## Mus musculus Rexo1 (RNA exonuclease 1 homolog)

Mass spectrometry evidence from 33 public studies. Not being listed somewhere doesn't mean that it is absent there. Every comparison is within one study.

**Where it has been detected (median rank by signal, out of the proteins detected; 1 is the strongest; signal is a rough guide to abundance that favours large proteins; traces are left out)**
- fetal liver HSPCs | no. 590 of 3800 (1 study)
- induced regulatory T cells | no. 2600 of 3800 (1 study)
- retina | no. 3600 of 5800 (1 study)
- B cells | no. 4300 of 7500 (1 study)
- embryo head | no. 4500 of 7400 (1 study)
- embryonic stem cells | no. 4700 of 7200 (3 studies, 3100 to 5400)
- blood progenitor cells | no. 5100 of 8300 (1 study)
- IMG microglial cells | no. 4900 of 7300 (1 study)
- B16-F10 cells | no. 5000 of 7400 (1 study)
- Th2 cells | no. 5000 of 7200 (1 study)
- cortical neurons | no. 5500 of 8600 (1 study)
- testis | no. 5500 of 8600 (3 studies, 5200 to 6400)
- MIN6 cells | no. 5500 of 8300 (1 study)
- hepatoma cells | no. 5600 of 8600 (1 study)
- brain | no. 6100 of 9900 (1 study)
- kidney glomerulus | no. 5900 of 8800 (1 study)

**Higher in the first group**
- activated vs naive [primary B cells from mouse lymph nodes]: 3.8× (n=3)
- LPS and IL-4 (24 h) vs naive [CD19+ B cells sorted from lymph nodes of adult C57BL/6 mice]: 2.3× (n=3)
- anti-CD40 + IL-4 (40 h) vs naive [B cells purified from lymph nodes of adult C57BL/6 mice]: 3.1× (n=3)
- anti-IgM + anti-CD40 + IL-4 (40 h) vs naive [B cells purified from lymph nodes of adult C57BL/6 mice]: 1.9× (n=3)
- anti-IgM + IL-4 (40 h) vs naive [B cells purified from lymph nodes of adult C57BL/6 mice]: 2.6× (n=3)
- CD3/CD28 stimulation for 48 h vs not stimulated, Foxk1 knockout [CD8+ T cells from wild-type mice]: 1.6× (n=4)
- wild-type C. rodentium-attached cells (6 dpi) vs uninfected [EpCAM+ colonic epithelial cells sorted from distal colon of C57BL/6 mice]: 1.4× (n=3)
- CRM12 C. rodentium-attached cells (6 dpi) vs uninfected [EpCAM+ colonic epithelial cells sorted from distal colon of C57BL/6 mice]: 1.5× (n=3)
- early pachytene vs zygotene spermatocytes [sorted male germ cells from mouse testis]: 2.5× (n=3)

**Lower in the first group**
- Compound 27 Elovl1 inhibitor (5 days) vs vehicle [cytoplasmic fraction of bone marrow cells from INR leukemic mice co-cultured with bone marrow endothelial cells]: 1.6× (n=3)
- IgE and IL-4 vs untreated [cultured primary mouse mast cells]: 1.8× (n=4)
- IgE and IL-33 vs untreated [cultured primary mouse mast cells]: 1.8× (n=4)
- IL-4 and IL-33 vs untreated [cultured primary mouse mast cells]: 1.8× (n=4)
- IgE, IL-4 and IL-33 vs untreated [cultured primary mouse mast cells]: 4.1× (n=4)

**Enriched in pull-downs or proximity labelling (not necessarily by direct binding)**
- Biotin-pd7SK pull-down vs scrambled Biotin-scr control [streptavidin pull-downs with biotinylated RNA oligonucleotides from lysate of mouse NSC-34 cells]: quantified only in 7SK pull-down (n=3)

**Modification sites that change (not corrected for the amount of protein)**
- S353 phosphorylation (Q7TT28): Ybx1 shRNA knockdown vs non-targeting shRNA [mouse Ba/F3 pro-B cells expressing JAK2 V617F]: 2.1× lower (n=4)
- S358 phosphorylation (Q7TT28): JAK2 V617F vs wild-type JAK2, both untreated [mouse Ba/F3 pro-B cells expressing JAK2]: quantified only in WT untreated (n=4)
- S487 phosphorylation (Q7TT28): insulin stimulation vs no insulin, both untreated [3T3-L1 adipocytes differentiated in culture from fibroblasts]: 2.3× higher (n=4)
- S487 phosphorylation (Q7TT28): insulin (100 nM, 10 min) vs no insulin, in control cells [mouse 3T3-L1 adipocytes differentiated in culture]: 2.5× higher (n=6)
- S487 phosphorylation (Q7TT28): insulin (100 nM, 10 min) vs no insulin, in antimycin A-treated cells [mouse 3T3-L1 adipocytes differentiated in culture]: 2.2× higher (n=4)
- S487 phosphorylation (Q7TT28): chronic insulin vs untreated, both insulin-stimulated [mouse 3T3-L1 adipocytes differentiated in culture]: 3.3× lower (n=4)
- S487 phosphorylation (Q7TT28): TNF vs untreated, both insulin-stimulated [mouse 3T3-L1 adipocytes differentiated in culture]: 1.7× lower (n=4)
- S487 phosphorylation (Q7TT28): dexamethasone vs untreated, both unstimulated [mouse 3T3-L1 adipocytes differentiated in culture]: 1.6× higher (n=4)
- S487 phosphorylation (Q7TT28): EPO vs untreated, wild-type JAK2 [mouse Ba/F3 pro-B cells expressing JAK2]: 3.2× higher (n=4)
- S487 phosphorylation (Q7TT28): 4OHT induction of cRAF-ErT2 (2 h) vs non-induced, both with DMSO [Erk1-knockout, Erk2-null mouse embryonic stem cells expressing analogue-sensitive Erk2 Q103A and inducible cRAF-ErT2]: 1.6× higher (n=3)
- S487 phosphorylation (Q7TT28): 1-NM-PP1 vs DMSO pretreatment, both with 4OHT induction [Erk1-knockout, Erk2-null mouse embryonic stem cells expressing analogue-sensitive Erk2 Q103A and inducible cRAF-ErT2]: 1.5× lower (n=3)
- S514 phosphorylation (Q7TT28): 30 min of epiblast-like cell induction vs untreated [mouse embryonic stem cells (E14TG2a) differentiated towards epiblast-like cells]: 4.5× higher (n=4)
- S788 phosphorylation (Q7TT28): TrkC D240A;D242A knock-in vs wild type [cortex of 4-6 week-old mice]: 1.6× higher (n=4)
- S902 phosphorylation (Q7TT28): Ybx1 shRNA knockdown vs non-targeting shRNA [mouse Ba/F3 pro-B cells expressing JAK2 V617F]: 1.7× higher (n=4)